**Oryza sativa Os11g0586900 Os11g0586900 protein**

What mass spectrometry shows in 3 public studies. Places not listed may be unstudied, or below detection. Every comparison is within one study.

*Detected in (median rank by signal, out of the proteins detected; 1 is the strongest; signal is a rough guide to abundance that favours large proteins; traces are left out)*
- seed  rank 1700 of 6000 (1 study)
- seedling  rank 2600 of 4200 (1 study)
- leaf  rank 3700 of 7700 (2 studies, 2500 to 4800)

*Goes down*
- 150 mM NaCl (12 h) vs untreated — leaves of two-week-old hydroponically grown rice plants — 2.7-fold (n=3)

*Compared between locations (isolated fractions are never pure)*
- seed vs leaf — Oryza sativa — 1.6-fold higher (n=3)